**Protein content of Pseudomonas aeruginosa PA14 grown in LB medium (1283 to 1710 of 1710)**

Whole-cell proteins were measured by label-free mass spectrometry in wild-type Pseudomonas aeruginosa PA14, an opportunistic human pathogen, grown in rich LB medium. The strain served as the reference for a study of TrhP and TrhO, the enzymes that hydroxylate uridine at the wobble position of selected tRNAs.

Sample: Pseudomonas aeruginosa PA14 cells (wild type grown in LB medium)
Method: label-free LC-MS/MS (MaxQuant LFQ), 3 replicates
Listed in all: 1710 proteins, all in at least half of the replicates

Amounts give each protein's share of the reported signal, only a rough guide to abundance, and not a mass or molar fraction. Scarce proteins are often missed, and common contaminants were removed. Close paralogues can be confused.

Gene or accession	Protein name	Amount (ppm)	Seen in
PA14_66910		49	3/3
PA14_52610	Low specificity L-threonine aldolase	49	3/3
PA14_62570		49	3/3
rlmM	Ribosomal RNA large subunit methyltransferase M	49	3/3
PA14_59050	Nucleoid-associated protein PA14_59050	49	3/3
PA14_27490	Uncharacterized protein	49	3/3
PA14_16610	Putative lipoprotein	49	2/3
PA14_14020	Putative ornithine cyclodeaminase	49	3/3
clpS	ATP-dependent Clp protease adapter protein ClpS	49	3/3
ruvB	Holliday junction branch migration complex subunit RuvB	49	3/3
PA14_41130	Putative binding protein component of ABC transporter	49	3/3
PA14_51520		49	3/3
PA14_44430	FixH family protein	49	2/3
PA14_60260		48	3/3
PA14_23890	Putative DedD protein	48	3/3
PA14_42860	Bacteriohemerythrin	48	3/3
arnB	UDP-4-amino-4-deoxy-L-arabinose--oxoglutarate aminotransferase	48	3/3
PA14_67790	Putative membrane-bound metallopeptidase	48	3/3
PA14_50340		48	3/3
PA14_14750		48	3/3
PA14_68560		48	3/3
hflD	High frequency lysogenization protein HflD homolog	47	3/3
PA14_45300		47	3/3
PA14_43600	Putative thioesterase	47	3/3
PA14_09500		47	3/3
PA14_10220		47	3/3
mtnB	Methylthioribulose-1-phosphate dehydratase	47	3/3
PA14_09300		47	3/3
PA14_41020		47	3/3
PA14_25550		46	3/3
PA14_51380		46	3/3
PA14_14230	Putative periplasmic transport protein	46	3/3
PA14_50140		46	3/3
PA14_66800	Gamma-butyrobetaine hydroxylase-like N-terminal domain-containing protein	46	3/3
PA14_28830	ATP-binding protein	46	3/3
rnpA	Ribonuclease P protein component	46	3/3
PA14_35270	Putative cytochrome c	46	3/3
PA14_38640		46	2/3
dppA4	Di/tripeptide-binding protein 4	46	3/3
PA14_50630	Lipoprotein	46	3/3
PA14_64930	Putative ADP-ribose pyrophosphatase	46	2/3
PA14_61850		46	3/3
PA14_17410	S-formylglutathione hydrolase	45	3/3
PA14_17600	Putative secreted protein	45	3/3
PA14_36270	Putative 3-hydroxyisobutyrate dehydrogenase	45	3/3
PA14_23970		45	3/3
PA14_45800		45	3/3
ackA	Acetate kinase	45	3/3
PA14_05450	Ribosomal RNA small subunit methyltransferase E	44	3/3
PA14_09210		44	3/3
PA14_13500	Putative D-isomer specific 2-hydroxyacid dehydroge	44	3/3
PA14_06330		44	3/3
PA14_61600	Renalase	44	3/3
PA14_25220	Peptidoglycan-binding protein CsiV	44	3/3
rimM	Ribosome maturation factor RimM	44	3/3
PA14_28280	Putative phenazine biosynthesis protein, PhzF family	44	3/3
PA14_30160		44	3/3
aroK	Shikimate kinase	44	3/3
PA14_05150		44	3/3
dppF	Di/tripeptide transport ATP-binding protein DppF	43	3/3
PA14_25760		43	3/3
PA14_58375	Probable metallopeptidase	43	3/3
PA14_66240		43	3/3
PA14_27330		43	3/3
PA14_70160		43	3/3
PA14_72400	N-acetylmuramoyl-L-alanine amidase	43	3/3
PA14_42450		43	3/3
PA14_12570	Probable AsnC-family transcriptional regulator	43	3/3
PA14_12980	Possible membrane protein	43	3/3
PA14_52740		42	3/3
PA14_07590		42	3/3
PA14_52280	Uncharacterized protein	42	3/3
PA14_17940		42	3/3
PA14_62480		42	3/3
PA14_53840	DUF3509 domain-containing protein	42	3/3
PA14_70100	Putative Glycine/D-amino acid oxidase	42	3/3
PA14_07030	Putative cytochrome c	42	3/3
PA14_42470		42	3/3
PA14_14990		42	3/3
PA14_65720	Putative lipoprotein	42	3/3
PA14_35290		42	3/3
bioF	8-amino-7-oxononanoate synthase	41	3/3
PA14_22830		41	3/3
PA14_52080	Thioredoxin-like fold domain-containing protein	41	3/3
PA14_38470		41	3/3
PA14_70490	Putative lipoprotein	41	3/3
PA14_38660		41	3/3
PA14_47190		41	3/3
PA14_11970	Putative 3-methyladenine DNA glycosylase	41	3/3
pilY1	Type IV pilus biogenesis factor PilY1	41	3/3
PA14_04150		41	3/3
pdxH	Pyridoxine/pyridoxamine 5'-phosphate oxidase	41	3/3
PA14_12080		41	3/3
PA14_18600	Putative ABC transporter, ATP-binding protein	41	3/3
PA14_17550	AMP nucleosidase	41	3/3
PA14_43110	Putative glutathione S-transferase	40	3/3
PA14_50250		40	2/3
PA14_45960		40	3/3
PA14_68820		40	3/3
PA14_69850		40	3/3
PA14_65430		40	3/3
PA14_46920		40	3/3
PA14_70800		40	3/3
PA14_27130		40	3/3
PA14_09580	Nitronate monooxygenase	40	3/3
PA14_21710	Putative acetyltransferase	40	3/3
PA14_47930	DUF521 domain-containing protein	40	3/3
PA14_64620	Putative oxidoreductase	39	3/3
PA14_52990		39	3/3
PA14_16500		39	3/3
hmgA	Homogentisate 1,2-dioxygenase	39	3/3
PA14_16320		39	3/3
PA14_26530		39	3/3
PA14_57030	Putative membrane protein	39	3/3
tatA	Sec-independent protein translocase protein TatA	39	2/3
PA14_30730	Lipoprotein	39	2/3
PA14_40980	Putative Enoyl-CoA hydratase	39	3/3
kynA	Tryptophan 2,3-dioxygenase	39	3/3
PA14_17990		39	3/3
PA14_39610	YcaO domain-containing protein	38	3/3
lipB	Octanoyltransferase	38	3/3
PA14_71820		38	3/3
PA14_23720	Putative translation initiation inhibitor	38	3/3
PA14_05410		38	3/3
recR	Recombination protein RecR	38	3/3
PA14_58580	PKHD-type hydroxylase PA14_58580	38	3/3
PA14_25400		38	3/3
PA14_09380	Putative transporter	38	3/3
PA14_69330	Small-conductance mechanosensitive channel	38	3/3
PA14_16430		38	3/3
dppA5	Probable di/tripeptide-binding protein 5	37	3/3
ispD	2-C-methyl-D-erythritol 4-phosphate cytidylyltransferase	37	3/3
PA14_27950	Putative anti-anti-sigma factor	37	3/3
PA14_16140	DUF2170 family protein	37	3/3
flgI	Flagellar P-ring protein	37	3/3
PA14_51930		37	3/3
PA14_56900		37	3/3
PA14_69910		37	3/3
PA14_03700		37	3/3
PA14_10480	Putative transcriptional regulator	37	3/3
PA14_19350	Putative peptidase or cellulase	37	2/3
PA14_25610		37	3/3
PA14_30650		36	3/3
PA14_20860	Putative Tfp pilus assembly protein FimV	36	3/3
PA14_35300	Gluconate 2-dehydrogenase subunit 3 family protein	36	3/3
PA14_68370		36	2/3
PA14_65390		36	3/3
PA14_67240		36	3/3
rlpA	Endolytic peptidoglycan transglycosylase RlpA	36	3/3
PA14_22270	Possible recombinase	36	3/3
PA14_26510		36	3/3
PA14_09600		36	3/3
PA14_10530	Putative transcriptional regulator, GntR family	36	3/3
pyrC	Dihydroorotase	36	2/3
PA14_03855	Probable periplasmic polyamine binding protein	36	3/3
PA14_41160	ABC-type dipeptide transporter	35	3/3
pdxY	Pyridoxal kinase PdxY	35	3/3
PA14_65080		35	3/3
PA14_29690	Patatin-like phospholipase family protein	35	3/3
PA14_31870	Putative RND efflux membrane fusion protein	35	3/3
PA14_07170		35	3/3
mnmC	tRNA 5-methylaminomethyl-2-thiouridine biosynthesis bifunctional protein MnmC	35	3/3
PA14_12870		35	3/3
PA14_20290		35	2/3
trpD	Anthranilate phosphoribosyltransferase	35	3/3
PA14_29760	Putative chemotaxis transducer	35	3/3
PA14_50590	Probable heat shock protein (Hsp90 family)	35	2/3
PA14_03163	Antitoxin SocA-like Panacea domain-containing protein	35	3/3
PA14_27590	Uncharacterized protein	35	3/3
PA14_52930	Probable transcriptional regulator	34	3/3
PA14_45520	Putative plasmid partitioning protein	34	3/3
PA14_14460		34	3/3
PA14_00070	D,D-heptose 1,7-bisphosphate phosphatase	34	3/3
PA14_24740	Uncharacterized protein	34	3/3
PA14_43790	Putative aldehyde dehydrogenase	34	2/3
gpFI	Putative prophage major tail sheath protein	34	3/3
PA14_61300	Putative methyl-accepting chemotaxis protein (MCP)	34	3/3
PA14_50560		34	3/3
PA14_50980		34	3/3
bioD	ATP-dependent dethiobiotin synthetase BioD	34	3/3
PA14_11370	Putative lipoprotein	34	3/3
PA14_01940	Putative RND efflux membrane fusion protein	34	2/3
PA14_34500	Putative ATP-binding component of ABC transporter	34	3/3
PA14_08450	Putative membrane protein	34	3/3
PA14_63550		33	3/3
PA14_16930		33	3/3
PA14_25440		33	3/3
PA14_21900	Putative HAD-superfamily hydrolase	33	3/3
PA14_23050	Putative glucose-6-phosphate 1-epimerase	33	3/3
truD	tRNA pseudouridine synthase D	33	3/3
PA14_48710	DUF1857 family protein	32	3/3
PA14_67030	Putative amino acid ABC transporter, ATP-binding protein	32	3/3
PA14_22460	Putative hydrolase, alpha/beta fold family	32	2/3
PA14_09195		32	3/3
PA14_61680		32	3/3
PA14_02910	Putative transcriptional regulator, IclR family	31	3/3
PA14_49170		31	3/3
PA14_72960		31	3/3
PA14_45630		31	3/3
PA14_35720	Ribbon-helix-helix protein CopG domain-containing protein	31	3/3
PA14_27940	Putative two-component response regulator	31	3/3
PA14_07660	UPF0229 protein PA14_07660	31	3/3
PA14_68480	Chorismate mutase	31	3/3
amiE	Aliphatic amidase	31	3/3
PA14_58270	DUF2138 domain-containing protein	31	3/3
PA14_07600		30	3/3
PA14_44650	Uncharacterized protein	30	2/3
rlmG	Ribosomal RNA large subunit methyltransferase G	30	3/3
PA14_39110	Lipoprotein	30	2/3
PA14_31510	Putative short-chain dehydrogenase	30	3/3
PA14_41650		30	3/3
PA14_06040	Retropepsin-like aspartic endopeptidase domain-containing protein	30	3/3
PA14_64590	Putative MFS transporter	30	3/3
apeB	Probable M18 family aminopeptidase 2	29	3/3
PA14_67460	Putative lipoprotein	29	3/3
PA14_25590	Putative hydrolase	29	3/3
mutM	Formamidopyrimidine-DNA glycosylase	29	2/3
PA14_24290		29	3/3
PA14_17520		29	2/3
PA14_41900		29	2/3
PA14_32400		29	3/3
PA14_31540		29	3/3
PA14_61890	Protein TonB	29	3/3
PA14_27470	Putative zinc carboxypeptidase	29	3/3
PA14_43520	DUF4892 domain-containing protein	28	3/3
PA14_00290		28	3/3
nadD	Probable nicotinate-nucleotide adenylyltransferase	28	3/3
PA14_07650		28	2/3
PA14_05340		28	3/3
PA14_38590		28	3/3
PA14_58870		28	3/3
PA14_50660		28	3/3
PA14_06450		28	3/3
PA14_50700		28	3/3
PA14_68300		28	2/3
PA14_36290		28	3/3
PA14_23980		27	2/3
PA14_25620	Large ribosomal RNA subunit accumulation protein YceD	27	2/3
PA14_24610	Putative hydrolase	27	3/3
lolB	Outer-membrane lipoprotein LolB	27	3/3
PA14_50300	Uncharacterized protein	27	3/3
apaG	Protein ApaG	27	2/3
PA14_15670		27	3/3
PA14_23240	Putative hydrolase	27	2/3
PA14_11250	dTDP-4-dehydrorhamnose reductase	27	3/3
PA14_58760		27	3/3
PA14_64050	diguanylate cyclase	27	3/3
sstT	Serine/threonine transporter SstT	26	2/3
PA14_23410		26	3/3
PA14_50840		26	3/3
PA14_43620		26	3/3
PA14_06480	Putative hydrolase	26	3/3
PA14_40640		26	3/3
PA14_27980		26	3/3
rlmD	23S rRNA (uracil(1939)-C(5))-methyltransferase RlmD	26	3/3
PA14_15770	NGG1p interacting factor NIF3	26	3/3
murI	Glutamate racemase	25	3/3
PA14_19210	Putative dihydrofolate reductase	25	3/3
PA14_15460		25	3/3
PA14_13350	Immunity protein 52 domain-containing protein	25	3/3
apaH	Bis(5'-nucleosyl)-tetraphosphatase, symmetrical	25	3/3
PA14_46520	Lipoprotein	25	2/3
PA14_68440	Putative oxidoreductase, molybdopterin-binding	25	3/3
PA14_19380	Putative transcriptional regulator	25	2/3
PA14_09680	histidine kinase	25	3/3
PA14_66140	Uncharacterized protein	25	3/3
PA14_30380	Putative DsrH family protein	25	3/3
rnhB	Ribonuclease HII	25	3/3
PA14_12890	Possible phosphatase/hydrolase	25	3/3
PA14_66570		24	3/3
PA14_22760		24	3/3
PA14_38380		24	2/3
PA14_27070	Putative membrane protein	24	3/3
PA14_46120		24	3/3
PA14_50280		24	2/3
PA14_31010	Putative cation efflux system protein	24	2/3
rsmJ	Ribosomal RNA small subunit methyltransferase J	24	3/3
PA14_04580		24	2/3
PA14_42390		23	2/3
PA14_32610		23	3/3
PA14_52780		23	3/3
PA14_05580	Nucleotide-diphospho-sugar transferase	23	2/3
gluQ	Glutamyl-Q tRNA(Asp) synthetase	23	2/3
PA14_11130	Putative short chain dehydrogenase	23	2/3
PA14_72720		23	3/3
PA14_16220		22	3/3
PA14_15100	Putative peptidase	22	2/3
PA14_49870		22	2/3
PA14_68680		22	3/3
PA14_45310		22	3/3
PA14_25450		22	3/3
PA14_42360		22	3/3
PA14_24910		22	2/3
PA14_27570	Putative GAF domain-containing protein	22	2/3
PA14_50860	Collagen-like protein	22	3/3
PA14_20730		21	3/3
PA14_27160		21	3/3
PA14_48420	Putative transcriptional regulator	21	2/3
PA14_50130		21	2/3
PA14_31060	Penicillinase repressor	21	3/3
PA14_60830		21	3/3
PA14_65380	tRNA threonylcarbamoyladenosine biosynthesis protein TsaE	21	3/3
PA14_21020	Putative non-ribosomal peptide synthetase	21	3/3
PA14_56000		21	3/3
PA14_20700	Putative glycosyltransferase	21	3/3
PA14_24430		21	3/3
PA14_61140	Putative oxidoreductase, small subunit	21	3/3
PA14_52330	Uncharacterized protein	21	3/3
PA14_09690	Putative two-component response regulator	21	3/3
PA14_48860	DNA-3-methyladenine glycosylase I	20	3/3
PA14_68980		20	3/3
PA14_38700		20	3/3
PA14_23810	Putative aspartate-semialdehyde dehydrogenase	20	2/3
PA14_00560		20	3/3
phnC2	Phosphonates import ATP-binding protein PhnC 2	20	2/3
PA14_12060		20	2/3
PA14_02140	ATP-binding protein	20	3/3
PA14_11560		19	2/3
ispE	4-diphosphocytidyl-2-C-methyl-D-erythritol kinase	19	2/3
PA14_42310		19	2/3
PA14_13510	Putative transcriptional regulator, LysR family	19	2/3
PA14_11750	Probable acetyltransferase	19	2/3
PA14_06810		19	3/3
PA14_01970	Putative RND efflux transporter	19	2/3
PA14_15480		19	2/3
PA14_66630		19	2/3
PA14_53490	Phospholipid/glycerol acyltransferase domain-containing protein	19	2/3
PA14_17900		19	3/3
ubiC	Probable chorismate pyruvate-lyase	19	2/3
PA14_03370	Zinc-ribbon domain-containing protein	18	3/3
ruvC	Crossover junction endodeoxyribonuclease RuvC	18	3/3
PA14_03610		18	2/3
PA14_59130	TIGR03761 family integrating conjugative element protein	18	2/3
PA14_46620	Putative pyridine nucleotide-disulphide oxidoreductase	18	2/3
PA14_22310	Uncharacterized protein	18	2/3
PA14_49930	S1 motif domain-containing protein	18	2/3
PA14_25360		17	3/3
PA14_07260	Methyltransferase type 11 domain-containing protein	17	2/3
PA14_06120	Putative glutathione S-transferase	17	2/3
PA14_11960	Phosphatidic acid phosphatase type 2/haloperoxidase domain-containing protein	17	2/3
PA14_04160	Putatitve transcriptional regulator	17	2/3
tsaC	Threonylcarbamoyl-AMP synthase	17	3/3
PA14_05520		17	2/3
PA14_67010	Putative methyl-accepting chemotaxis transducer	17	2/3
PA14_72050	Methyltransferase type 11 domain-containing protein	17	2/3
PA14_13580	Quaternary amine transport ATP-binding protein	17	2/3
PA14_54620	methylmalonate-semialdehyde dehydrogenase (CoA acylating)	16	2/3
PA14_42020		16	2/3
rnhA	Ribonuclease H	16	2/3
PA14_20200		16	2/3
PA14_69720	Putative hydrolase	16	3/3
cobT	Nicotinate-nucleotide--dimethylbenzimidazole phosphoribosyltransferase	16	2/3
PA14_03730	Putative fatty acid desaturase	16	2/3
PA14_45100		15	2/3
PA14_18080	Putative transcriptional regulator, TetR family	15	2/3
PA14_58100		15	2/3
PA14_19370		15	2/3
PA14_04030	Putative lysophospholipase	15	3/3
PA14_42270		15	2/3
PA14_26760	Putative transcriptional regulator	15	2/3
plsX	Phosphate acyltransferase	15	3/3
PA14_29160	VWA domain-containing protein	15	3/3
PA14_06340		15	2/3
PA14_69140		15	2/3
PA14_39790	Uncharacterized protein	14	2/3
PA14_64090		14	2/3
PA14_49290	TerC family protein	14	2/3
PA14_42340		14	3/3
PA14_60320		14	2/3
PA14_25130	PasA protein	14	2/3
PA14_01510	Putative plasmid stabilisation system protein	14	2/3
PA14_53400	Probable oxidoreductase	14	2/3
PA14_52350	Phosphatidylglycerol lysyltransferase	14	2/3
PA14_50460		14	3/3
PA14_08380	Putative redox protein	14	2/3
PA14_45680		14	3/3
PA14_06640	3-methylmercaptopropionyl-CoA dehydrogenase	14	3/3
PA14_16740	Putative carboxyvinyl-carboxyphosphonate phosphorylmutase	14	2/3
PA14_16600	Putative hydrolase, alpha/beta family	14	3/3
PA14_50890	Class I SAM-dependent methyltransferase	14	3/3
PA14_64080		14	2/3
PA14_53160	DSBA-like thioredoxin domain-containing protein	14	3/3
PA14_61590	Putative sugar nucleotide epimerase	14	2/3
PA14_46900	Sn-glycerol-3-phosphate transporter	13	2/3
PA14_65960		13	3/3
PA14_70400	DUF4870 domain-containing protein	13	2/3
PA14_62300		13	3/3
PA14_24770	DUF883 domain-containing protein	13	2/3
PA14_66210		13	2/3
PA14_26500		13	2/3
lpxH	UDP-2,3-diacylglucosamine hydrolase	12	2/3
PA14_28630	Putative hydrolase	12	3/3
PA14_55180		12	2/3
PA14_48700		12	2/3
PA14_24260	DUF2797 domain-containing protein	12	2/3
PA14_66720		12	3/3
PA14_32410		12	3/3
PA14_68630		12	2/3
PA14_26910		11	3/3
PA14_28920	Putative chaperone	11	2/3
PA14_05660	Putative transciptional regulator	11	2/3
PA14_27520		11	2/3
PA14_03720	cyclic-guanylate-specific phosphodiesterase	11	2/3
PA14_32520	Luciferase-like monooxygenase	11	2/3
PA14_57360		10	2/3
PA14_54450		10	2/3
PA14_70570		10	2/3
PA14_63070		10	3/3
recF	DNA replication and repair protein RecF	10	2/3
PA14_03950		9.7	2/3
PA14_51310		9.6	2/3
PA14_41150	Putative permease of ABC transporter	9.5	2/3
PA14_21700	histidine kinase	9.5	2/3
PA14_45810		9.1	2/3
PA14_05280	Putative pre-16S rRNA nuclease	9	2/3
PA14_19730	Putative oxidoreductase, short-chain dehydrogenase/reductase family	8.9	2/3
PA14_56990	Chromosome partitioning protein ParB	8.8	2/3
PA14_34990	Putative TonB-dependent receptor	8.7	2/3
PA14_68955	Probable FAD-dependent oxidoreductase	8.3	2/3
rimK	Probable alpha-L-glutamate ligase	8.3	3/3
PA14_49650		7.9	2/3
PA14_06060		7.5	2/3
PA14_61950	Uncharacterized protein	7.5	2/3
PA14_07310	Putative hydrolase	7.5	2/3
PA14_53900	Probable helicase	7.4	2/3
PA14_32780	POTRA domain-containing protein	7.4	2/3
PA14_52430		7.2	2/3
PA14_13620		6.9	2/3